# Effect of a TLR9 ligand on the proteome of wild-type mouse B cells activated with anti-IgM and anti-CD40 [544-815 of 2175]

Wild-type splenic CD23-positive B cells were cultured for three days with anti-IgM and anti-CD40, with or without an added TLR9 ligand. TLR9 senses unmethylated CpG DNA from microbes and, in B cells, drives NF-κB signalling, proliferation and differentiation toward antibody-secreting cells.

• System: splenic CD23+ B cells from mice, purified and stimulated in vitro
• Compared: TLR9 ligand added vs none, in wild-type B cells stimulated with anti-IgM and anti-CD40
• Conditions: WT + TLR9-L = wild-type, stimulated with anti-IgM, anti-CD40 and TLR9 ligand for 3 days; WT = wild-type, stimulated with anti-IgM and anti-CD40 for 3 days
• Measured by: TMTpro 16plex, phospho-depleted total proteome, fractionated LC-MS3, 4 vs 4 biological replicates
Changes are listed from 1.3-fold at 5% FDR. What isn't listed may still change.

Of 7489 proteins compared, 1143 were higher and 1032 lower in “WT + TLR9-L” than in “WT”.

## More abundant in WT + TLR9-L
Probable ATP-dependent RNA helicase DHX40 (Dhx40): 1.9×, q=1e-08; Tectonin beta-propeller repeat-containing protein 1 (Tecpr1): 1.9×, q=7e-07; Rho GTPase activating protein 5 (Arhgap5): 1.9×, q=5e-08; DENN domain-containing protein 11 (Dennd11): 1.9×, q=3e-06; Phosphoglycerate kinase 1 (Pgk1): 1.9×, q=4e-08; Ras-related protein Rab (Rab32): 1.9×, q=1e-05; Propionate--CoA ligase (Acss2): 1.9×, q=7e-08; Egl nine homolog 1 (Egln1): 1.9×, q=1e-06; Alpha-(1,6)-fucosyltransferase (Fut8): 1.9×, q=3e-08; 2'-5'-oligoadenylate synthase 3 (Oas3): 1.9×, q=0.0001; Uncharacterized protein (Mbnl3): 1.9×, q=6e-06; C-Jun-amino-terminal kinase-interacting protein 3 (Mapk8ip3): 1.9×, q=3e-06.
AMP-binding domain-containing protein (Slc27a1): 1.9×, q=6e-07; Supervillin (Svil): 1.9×, q=3e-09; Kinase suppressor of Ras 1 (Ksr1): 1.9×, q=3e-09; Lipoma-preferred partner homolog (Lpp): 1.9×, q=2e-05; Alanine--tRNA ligase, cytoplasmic (Aars1): 1.9×, q=1e-09; Ribonucleoside-diphosphate reductase subunit M2 B (Rrm2b): 1.9×, q=1e-07; Delta-1-pyrroline-5-carboxylate synthase (Aldh18a1): 1.9×, q=3e-08; Cytidine monophosphate-N-acetylneuraminic acid hydroxylase (Cmah): 1.9×, q=3e-08; ATP-dependent 6-phosphofructokinase, platelet type (Pfkp): 1.9×, q=4e-09; Phytanoyl-CoA dioxygenase, peroxisomal (Phyh): 1.9×, q=7e-08; Cyclin-dependent kinase inhibitor 1B (Cdkn1b): 1.9×, q=9e-06; Acyl-CoA-binding domain-containing protein 5 (Acbd5): 1.9×, q=4e-07.
IgM heavy chain VDJ region (X5J5B7): 1.9×, q=3e-06; Uncharacterized protein (Idua): 1.9×, q=5e-06; Aspartate aminotransferase, cytoplasmic (Got1): 1.9×, q=3e-09; IgM heavy chain VDJ region (X5J4X2): 1.9×, q=8e-07; Long-chain-fatty-acid--CoA ligase 4 (Acsl4): 1.9×, q=4e-08; Progestin and adipoQ receptor family member I (Adipor1): 1.9×, q=5e-06; Glycerol kinase (Gk): 1.9×, q=6e-09; Tyrosine--tRNA ligase (Yars): 1.9×, q=4e-09; Sarcoplasmic/endoplasmic reticulum calcium ATPase 1 (Atp2a1): 1.9×, q=7e-07; Galectin-1 (Lgals1): 1.9×, q=0.0002; Eukaryotic translation initiation factor 4E-binding protein 1 (Eif4ebp1): 1.9×, q=0.002; Lysine-specific demethylase 4B (Kdm4b): 1.9×, q=3e-07.
Transformation related protein 53 inducible nuclear protein 1 (Trp53inp1): 1.9×, q=3e-06; Igh protein (Igh-VJ558): 1.9×, q=0.0002; [Pyruvate dehydrogenase (acetyl-transferring)] kinase isozyme 1, mitochondrial (Pdk1): 1.9×, q=5e-06; Tropomyosin alpha-1 chain (Tpm1): 1.8×, q=5e-07; Uncharacterized protein (Fdps): 1.8×, q=3e-08; CMP-N-acetylneuraminic acid synthase (Cmas): 1.8×, q=1e-08; Isopentenyl-diphosphate Delta-isomerase 1 (Idi1): 1.8×, q=2e-07; L-lactate dehydrogenase (Ldha): 1.8×, q=3e-08; Leucine--tRNA ligase, cytoplasmic (Lars1): 1.8×, q=7e-09; FYVE, RhoGEF and PH domain-containing protein 3 (Fgd3): 1.8×, q=8e-09; Long-chain-fatty-acid--CoA ligase 1 (Acsl1): 1.8×, q=3e-09; IgM heavy chain VDJ region (X5J4F0): 1.8×, q=0.0004.
Syntaxin-7 (Stx7): 1.8×, q=1e-08; Ras-related protein R-Ras2 (Rras2): 1.8×, q=9e-08; Mitogen-activated protein kinase kinase kinase 5 (Map3k5): 1.8×, q=1e-07; Activator of 90 kDa heat shock protein ATPase homolog 2 (Ahsa2): 1.8×, q=1e-07; Transmembrane protein C16orf54 homolog (Q8C708): 1.8×, q=2e-05; HEAT repeat-containing protein 6 (Heatr6): 1.8×, q=1e-08; Fc receptor, IgG, low affinity IIb (Fcgr2b): 1.8×, q=2e-06; Metallothionein-2 (Mt2): 1.8×, q=0.02; Forkhead protein FKHR1 (Foxo1): 1.8×, q=2e-08; Lon protease homolog, mitochondrial (Lonp1): 1.8×, q=3e-07; Citramalyl-CoA lyase, mitochondrial (Clybl): 1.8×, q=3e-07; Zinc finger and BTB domain containing 33 (Zbtb33): 1.8×, q=1e-08.
Histocompatibility antigen 60a (H60a): 1.8×, q=0.02; Ferritin heavy chain (Fth1): 1.8×, q=3e-06; Sentrin-specific protease 6 (Senp6): 1.8×, q=6e-09; Uncharacterized protein (Slc7a5): 1.8×, q=1e-06; Alpha-mannosidase (Man2b1): 1.8×, q=6e-07; Glycine--tRNA ligase (Gars1): 1.8×, q=1e-07; Kelch-like protein 6 (Klhl6): 1.8×, q=2e-07; PDZ domain-containing protein (Htra2): 1.8×, q=4e-08; T-complex protein 11-like protein 2 (Tcp11l2): 1.8×, q=1e-06; 5'-nucleotidase domain-containing 2 (Nt5dc2): 1.8×, q=7e-06; Interleukin-17 receptor A (Il17ra): 1.8×, q=9e-06; Triosephosphate isomerase (Tpi1): 1.8×, q=3e-07.
CD44 antigen (Cd44): 1.8×, q=3e-06; UDP-glucose 4-epimerase (Gale): 1.8×, q=2e-07; Erythroid differentiation-related factor 1 (Edrf1): 1.8×, q=2e-08; B-cell CLL/lymphoma 7 protein family member A (Bcl7a): 1.8×, q=3e-07; Phospholipase A and acyltransferase 3 (Plaat3): 1.8×, q=5e-07; Pyruvate kinase PKM (Pkm): 1.8×, q=7e-08; Glutathione S-transferase Mu 1 (Gstm1): 1.8×, q=3e-07; Kinesin-like protein KIF21B (Kif21b): 1.8×, q=4e-08; Mitochondrial fission regulator 1 (Mtfr1): 1.8×, q=1e-05; Nuclear transcription factor, X-box-binding-like 1 (Nfxl1): 1.8×, q=7e-07; Lactadherin (Mfge8): 1.8×, q=4e-06; Pterin-mimicking anti-idiotope kappa chain variable region (Q920E6): 1.8×, q=5e-05.
Gephyrin (Gphn): 1.8×, q=3e-09; Aspartyl/asparaginyl beta-hydroxylase (Asph): 1.8×, q=3e-07; Glyoxylate reductase/hydroxypyruvate reductase (Grhpr): 1.8×, q=1e-06; Zinc-regulated GTPase metalloprotein activator 1 (Zng1): 1.8×, q=5e-08; All trans-polyprenyl-diphosphate synthase PDSS1 (Pdss1): 1.8×, q=8e-05; Acetyl-coenzyme A synthetase 2-like, mitochondrial (Acss1): 1.8×, q=3e-06; Oxygen-dependent coproporphyrinogen-III oxidase, mitochondrial (Cpox): 1.8×, q=5e-06; Patatin-like phospholipase domain-containing protein 2 (Pnpla2): 1.8×, q=9e-08; Dedicator of cytokinesis protein 9 (Dock9): 1.8×, q=4e-08; Guanine nucleotide-binding protein G(s) subunit alpha isoforms short (Gnas): 1.8×, q=3e-07; IgM heavy chain VDJ region (X5J4N6): 1.8×, q=3e-05; Uncharacterized protein (Casp8): 1.8×, q=3e-09.
Transcription regulator protein BACH2 (Bach2): 1.8×, q=9e-09; Non-specific protein-tyrosine kinase (Tnk2): 1.8×, q=9e-05; Adenylate kinase isoenzyme 6 (Ak6): 1.7×, q=7e-07; Syntaxin-binding protein 1 (Stxbp1): 1.7×, q=6e-07; VH186.2-D-J-C mu protein (VH186.2-D-J-C): 1.7×, q=8e-06; Isoleucine--tRNA ligase, cytoplasmic (Iars1): 1.7×, q=8e-09; Integrin_alpha2 domain-containing protein (Itga6): 1.7×, q=3e-07; Cell adhesion molecule CEACAM1 (Ceacam1): 1.7×, q=0.0001; Anti-HIV fusion peptide monocolonal anitbody light chain vFP5.01 (A0A2S0DFH5): 1.7×, q=3e-05; Copper transporter (Slc31a1): 1.7×, q=6e-06; POU domain, class 2, transcription factor 2 (Pou2f2): 1.7×, q=3e-08; Inositol 1,4,5-trisphosphate-gated calcium channel ITPR3 (Itpr3): 1.7×, q=2e-06.
Sterile alpha motif domain-containing protein 9-like (Samd9l): 1.7×, q=1e-07; Regulatory solute carrier protein family 1 member 1 (Rsc1a1): 1.7×, q=0.002; Probable U3 small nucleolar RNA-associated protein 11 (Utp11): 1.7×, q=9e-07; 4-alpha-glucanotransferase (Agl): 1.7×, q=4e-07; Bromodomain adjacent to zinc finger domain protein 2A (Baz2a): 1.7×, q=8e-08; Protein N-lysine methyltransferase METTL21D (Vcpkmt): 1.7×, q=2e-06; Protein pelota homolog (Pelo): 1.7×, q=3e-08; Prominin-1 (Prom1): 1.7×, q=0.0005; Death-associated protein 1 (Dap): 1.7×, q=0.0003; 2-phospho-D-glycerate hydro-lyase (EG433182): 1.7×, q=2e-07; Synaptophysin-like protein (Sypl): 1.7×, q=0.01; Deubiquitinase DESI2 (Desi2): 1.7×, q=2e-06.
Uncharacterized protein (Sdcbp): 1.7×, q=7e-07; Uncharacterized protein (Ppp1r16b): 1.7×, q=2e-07; Actin-binding LIM protein 1 (Ablim1): 1.7×, q=3e-07; Uncharacterized protein (Prkx): 1.7×, q=4e-06; Pigment epithelium-derived factor (Serpinf1): 1.7×, q=0.0004; Tyrosine-protein kinase receptor (Insr): 1.7×, q=4e-06; Cyclin-dependent kinase 4 inhibitor D (Cdkn2d): 1.7×, q=0.005; RNA-binding protein 28 (Rbm28): 1.7×, q=2e-07; Lymphocyte antigen 6D (Ly6d): 1.7×, q=7e-07; TSC22 domain family protein 3 (Tsc22d3): 1.7×, q=2e-05; Lysosomal alpha-glucosidase (Gaa): 1.7×, q=7e-06; Phospholipid hydroperoxide glutathione peroxidase GPX4 (Gpx4): 1.7×, q=6e-05.
F-box only protein 21 (Fbxo21): 1.7×, q=0.0001; Ig kappa chain V-III region PC 7175 (P01671): 1.7×, q=2e-05; Lysine-specific demethylase 4A (Kdm4a): 1.7×, q=1e-06; MAF4 (Aff1): 1.7×, q=1e-07.

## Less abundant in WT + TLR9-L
Cytotoxic granule associated RNA binding protein TIA1 (Tia1): 1.7×, q=7e-06; Cyclin-dependent kinase 4 (Cdk4): 1.7×, q=7e-07; DNA-binding protein RFX7 (Rfx7): 1.7×, q=4e-08; Schlafen family member 2 (Slfn2): 1.7×, q=2e-07; UDP-N-acetylhexosamine pyrophosphorylase-like protein 1 (Uap1l1): 1.7×, q=1e-07; AF4/FMR2 family member 3 (Aff3): 1.7×, q=3e-08; Protein SREK1IP1 (Srek1ip1): 1.7×, q=5e-06; Zinc finger protein 385A (Znf385a): 1.7×, q=2e-05; Constitutive coactivator of PPAR-gamma-like protein 2 (Fam120c): 1.7×, q=1e-07; Myelin-associated neurite-outgrowth inhibitor (Fam168b): 1.7×, q=0.001; Immunity related GTPase family D (OTTMUSWSBG00059284): 1.7×, q=2e-07; Zinc finger and BTB domain-containing protein 45 (Zbtb45): 1.7×, q=0.0007; Solute carrier family 23 member 2 (Slc23a2): 1.7×, q=2e-05; Transmembrane protein 176B (Tmem176b): 1.7×, q=0.0004; Kinetochore protein NDC80 homolog (Ndc80): 1.7×, q=1e-05; Outer kinetochore KNL1 complex subunit ZWINT (Zwint): 1.7×, q=3e-07; Thymidine kinase 2, mitochondrial (Tk2): 1.7×, q=0.0007; Myc box-dependent-interacting protein 1 (Bin1): 1.7×, q=4e-08.
Programmed cell death protein 1 (Pdcd1): 1.7×, q=0.002; Pleckstrin (Plek): 1.7×, q=5e-09; Polyprenal reductase (Srd5a3): 1.7×, q=4e-06; RNA helicase (Ifih1): 1.7×, q=3e-05; Nuclear factor 1 (Nfic): 1.7×, q=6e-06; Girdin (Ccdc88a): 1.7×, q=1e-06; Cell division cycle-associated protein 2 (Cdca2): 1.7×, q=8e-06; Zinc finger protein 428 (Znf428): 1.7×, q=0.0004; DNA polymerase epsilon subunit 4 (Pole4): 1.7×, q=0.0001; Thioredoxin domain-containing protein 5 (Txndc5): 1.7×, q=1e-07; 182 kDa tankyrase-1-binding protein (Tnks1bp1): 1.7×, q=1e-05; Protein Atg16l2 (Atg16l2): 1.7×, q=8e-08; Calponin (Cnn2): 1.7×, q=3e-07; DnaJ homolog subfamily C member 25 (Dnajc25): 1.7×, q=4e-05; Uncharacterized protein (Abcd3): 1.7×, q=2e-05; N-acetylneuraminate (7)9-O-acetyltransferase (Casd1): 1.7×, q=7e-06; KAT8 regulatory NSL complex subunit 1 (Kansl1): 1.7×, q=2e-06; Mitogen-activated protein kinase kinase kinase 11 (Map3k11): 1.7×, q=0.0001.
Protein FAN (Nsmaf): 1.7×, q=5e-09; Rab5 GDP/GTP exchange factor (Rabgef1): 1.7×, q=5e-09; UbiA prenyltransferase domain-containing protein 1 (Ubiad1): 1.7×, q=0.0001; Centrin-3 (Cetn3): 1.7×, q=7e-08; Transmembrane and coiled-coil domain-containing protein 4 (Tmco4): 1.7×, q=0.0009; Origin recognition complex subunit 6 (Orc6): 1.7×, q=0.0002; Chromatin modification-related protein MEAF6 (Meaf6): 1.7×, q=0.0005; TIMELESS-interacting protein (Tipin): 1.7×, q=0.008; Aldehyde dehydrogenase family 16 member A1 (Aldh16a1): 1.7×, q=1e-08; WD repeat-containing protein 53 (Wdr53): 1.7×, q=3e-06; Uncharacterized protein (Slbp): 1.7×, q=4e-05; Tripartite motif-containing 30D (Trim30d): 1.7×, q=0.0005; Regulator of G-protein signaling 14 (Rgs14): 1.7×, q=3e-07; Choline transporter-like protein 1 (Slc44a1): 1.7×, q=8e-07; Amyloid beta (A4) protein-binding, family B, member 1 interacting protein (Apbb1ip): 1.7×, q=1e-07; Telomerase RNA component interacting RNase (Trir): 1.7×, q=3e-06; Uncharacterized protein KIAA2013 (Kiaa2013): 1.7×, q=3e-06; GRB2-related adapter protein (Grap): 1.7×, q=3e-07.
Kinetochore protein Spc25 (Spc25): 1.7×, q=3e-06; Toll-like receptor 9 (Tlr9): 1.7×, q=2e-07; Little elongation complex subunit 1 (Ice1): 1.7×, q=1e-06; GRIP1-associated protein 1 (Gripap1): 1.7×, q=7e-08; S-adenosylmethionine sensor upstream of mTORC1 (Samtor): 1.7×, q=1e-06; Membrane-associated tyrosine- and threonine-specific cdc2-inhibitory kinase (Pkmyt1): 1.7×, q=7e-05; Centriole, cilia and spindle-associated protein (Ccsap): 1.7×, q=0.0009; WD repeat and HMG-box DNA-binding protein 1 (Wdhd1): 1.7×, q=6e-07; Targeting protein for Xklp2 (Tpx2): 1.7×, q=8e-05; TRAF3 interacting protein 2 (Traf3ip2): 1.7×, q=5e-06; Macrophage-capping protein (Capg): 1.7×, q=3e-08; AP1AR (Ap1ar): 1.7×, q=4e-05; Putative lipid scramblase CLPTM1 (Clptm1): 1.7×, q=1e-05; Uracil-DNA glycosylase (Ung): 1.7×, q=6e-05; Pyrin and HIN domain-containing protein 1 (Pyhin1): 1.7×, q=1e-05; Sex comb on midleg-like protein 4 (Scml4): 1.7×, q=0.0003; Nicotinamide phosphoribosyltransferase (Nampt): 1.7×, q=2e-06; Protein Jumonji (Jarid2): 1.7×, q=3e-06.
Transcription elongation factor SPT4-B (Supt4h1b): 1.7×, q=0.0002; tRNA wybutosine-synthesizing protein 3 homolog (Tyw3): 1.7×, q=2e-06; [Pyruvate dehydrogenase (acetyl-transferring)] kinase isozyme 2, mitochondrial (Pdk2): 1.6×, q=6e-07; Cytochrome c oxidase assembly protein COX20, mitochondrial (Cox20): 1.6×, q=0.0001; Serine (or cysteine) peptidase inhibitor, clade B, member 6a (Serpinb6a): 1.6×, q=0.0001; ARF GTPase-activating protein GIT1 (Git1): 1.6×, q=3e-06; Malonyl-CoA decarboxylase, mitochondrial (Mlycd): 1.6×, q=7e-06; DNA annealing helicase and endonuclease ZRANB3 (Zranb3): 1.6×, q=3e-07; Protein O-mannosyl-transferase TMEM260 (Tmem260): 1.6×, q=2e-05; Inactive phospholipase C-like protein 1 (Plcl1): 1.6×, q=0.001; Interferon regulatory factor 5 (Irf5): 1.6×, q=1e-08; Transferrin receptor protein 1 (Tfrc): 1.6×, q=3e-06; Niban apoptosis regulator 3 (Niban3): 1.6×, q=2e-05; Glycerate kinase (Glyctk): 1.6×, q=1e-05; Cysteine and glycine-rich protein 1 (Csrp1): 1.6×, q=0.0005; ADP-ribosylation factor-like 6 interacting protein 6 (Arl6ip6): 1.6×, q=3e-06; DNA-(apurinic or apyrimidinic site) endonuclease 2 (Apex2): 1.6×, q=2e-05; PWWP domain-containing protein 2A (Pwwp2a): 1.6×, q=3e-05.
Protein-serine/threonine kinase (Pdk3): 1.6×, q=3e-07; Ubiquitin carboxyl-terminal hydrolase 1 (Usp1): 1.6×, q=6e-07; Box C/D snoRNA protein 1 (Znhit6): 1.6×, q=4e-06; 5'-nucleotidase domain-containing protein 1 (Nt5dc1): 1.6×, q=2e-07; [F-actin]-monooxygenase MICAL1 (Mical1): 1.6×, q=9e-08; Mitotic deacetylase-associated SANT domain protein (Mideas): 1.6×, q=2e-07; Zinc finger MYM-type protein 5 (Zmym5): 1.6×, q=9e-06; Proline-rich protein 12 (Prr12): 1.6×, q=4e-06; Little elongation complex subunit 2 (Ice2): 1.6×, q=2e-07; BUB3-interacting and GLEBS motif-containing protein ZNF207 (Znf207): 1.6×, q=5e-06; Transcription factor RelB (Relb): 1.6×, q=5e-07; Sp110 nuclear body protein (Sp110): 1.6×, q=5e-07; RNA polymerase-associated protein LEO1 (Leo1): 1.6×, q=2e-08; Transmembrane protein 19 (Tmem19): 1.6×, q=2e-05; BMP-2-inducible protein kinase (Bmp2k): 1.6×, q=4e-07; Lymphocyte-specific helicase (Hells): 1.6×, q=8e-07; DNA repair protein RAD51 homolog 1 (Rad51): 1.6×, q=0.0001; F-box domain-containing protein (Fbxl17): 1.6×, q=0.0002.
Non-specific serine/threonine protein kinase (Mapkapk2): 1.6×, q=3e-08; RUN and FYVE domain-containing protein 1 (Rufy1): 1.6×, q=5e-08; Apoptosis regulator Bcl-X (Bcl2l1): 1.6×, q=0.0004; DnaJ homolog subfamily C member 9 (Dnajc9): 1.6×, q=4e-08; Ataxin-1 (Atxn1): 1.6×, q=4e-07; Uncharacterized protein (Ctss): 1.6×, q=2e-06; Signal-induced proliferation-associated protein 1 (Sipa1): 1.6×, q=4e-07; Dual specificity protein kinase TTK (Ttk): 1.6×, q=3e-05; Basic Kruppel-like transcription factor (Klf3): 1.6×, q=4e-06; E3 ubiquitin-protein ligase Trim36 (Trim36): 1.6×, q=7e-05; Transcription factor E2F8 (E2f8): 1.6×, q=0.0001; Synaptogyrin-2 (Syngr2): 1.6×, q=0.0006; Reticulon-4 (Rtn4): 1.6×, q=5e-06; Transcription initiation factor TFIID subunit 9B (Taf9b): 1.6×, q=2e-06; Interferon regulatory factor 4 (Irf4): 1.6×, q=2e-06; NADH dehydrogenase [ubiquinone] 1 beta subcomplex subunit 4 (Ndufb4): 1.6×, q=9e-05; Sodium channel modifier 1 (Scnm1): 1.6×, q=5e-06; Choline kinase alpha (Chka): 1.6×, q=0.001.
Sortilin-related receptor (Sorl1): 1.6×, q=6e-08; Sp140 nuclear body protein (Sp140): 1.6×, q=5e-07; Xaf1 (Xaf1): 1.6×, q=0.0001; Nuclear distribution protein nudE homolog 1 (Nde1): 1.6×, q=1e-05; 2-hydroxyacyl-CoA lyase 2 (Ilvbl): 1.6×, q=5e-06; PWWP domain-containing DNA repair factor 3A (Pwwp3a): 1.6×, q=4e-07; Kinesin-like protein KIF11 (Kif11): 1.6×, q=8e-05; Proliferation marker protein Ki-67 (Mki67): 1.6×, q=7e-08; Coronin (Coro1a): 1.6×, q=1e-07; NAD(P) transhydrogenase, mitochondrial (Nnt): 1.6×, q=3e-06.